Photo-crosslinked cholesterol probe capture of cytosolic proteins from Saccharomyces cerevisiae: UV-crosslinked versus non-crosslinked control

Yeast make ergosterol in the endoplasmic reticulum and move it to the plasma membrane without vesicles, a process thought to need carrier proteins that bind sterols. To look for such proteins, a yeast cytosol fraction enriched for sterol-binding proteins was incubated with a cholesterol analog that carries a photoreactive group and a clickable handle. UV light makes the probe bond covalently to proteins it sits in, and the handle is then used to pull those proteins out. Samples handled the same way but not exposed to UV show what is recovered without covalent capture.

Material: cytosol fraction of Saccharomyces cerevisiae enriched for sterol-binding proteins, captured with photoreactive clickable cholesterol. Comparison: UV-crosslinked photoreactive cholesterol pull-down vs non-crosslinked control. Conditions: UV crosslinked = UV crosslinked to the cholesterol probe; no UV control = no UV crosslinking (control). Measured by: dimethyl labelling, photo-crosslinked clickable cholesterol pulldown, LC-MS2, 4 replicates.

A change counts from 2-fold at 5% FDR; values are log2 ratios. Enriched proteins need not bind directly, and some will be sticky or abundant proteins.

Of 1882 proteins compared, 45 were enriched.

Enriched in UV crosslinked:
Gene name	Log2 fold change	Consistent replicates
HYM1	+2.6	4/4
NIC96	+2.6	4/4
PET54	+2.4	2/2
MET18	+2.4	4/4
HER1	+2.3	2/2
CUL3	+2.2	2/2
YML096W	+2.1	4/4
CDC39	+1.9	4/4
VPH1	+1.9	4/4
GYP1	+1.8	2/2
RPL8B/RPL8A	+1.8	3/3
OPY1	+1.7	3/3
UTP20	+1.7	4/4
SEY1	+1.7	4/4
DUS4	+1.6	4/4
DCD1	+1.5	3/3
BUD32	+1.5	3/3
SRP101	+1.5	3/3
EKI1	+1.5	4/4
VPS36	+1.5	4/4
AFG1	+1.4	3/3
GYP6	+1.4	3/3
DEG1	+1.4	4/4
MSH2	+1.3	4/4
URK1	+1.3	4/4
GIS2	+1.3	4/4
CKA1	+1.3	4/4
UTP22	+1.3	3/3
YGR054W	+1.2	4/4
NCS6	+1.2	3/3
PSP1	+1.2	4/4
VTC4	+1.2	4/4
RPB7	+1.2	4/4
COP1	+1.1	4/4
HSL7	+1.1	4/4
XRN1	+1.1	4/4
POL3	+1.1	4/4
SRP68	+1.1	4/4
TRM12	+1.1	4/4
PAN2	+1.1	4/4
TRM44	+1.1	4/4
SRO7	+1.0	4/4
POL5	+1.0	3/3
JAC1	+1.0	4/4
PTP1	+1.0	4/4

Proteins recovered more with UV span several membrane-associated systems, including ER-shaping and ER-targeting factors (SEY1, HER1, SRP101), the vacuolar V-ATPase subunit VPH1, Rab GTPase-activating proteins GYP1 and GYP6, the PH-domain protein OPY1 and ethanolamine kinase EKI1. Histones tend to be lower with UV. Photo-crosslinking marks proteins close to the probe, and the probe is a cholesterol analog rather than the yeast sterol ergosterol, so enrichment points to candidate sterol binders rather than proven ones.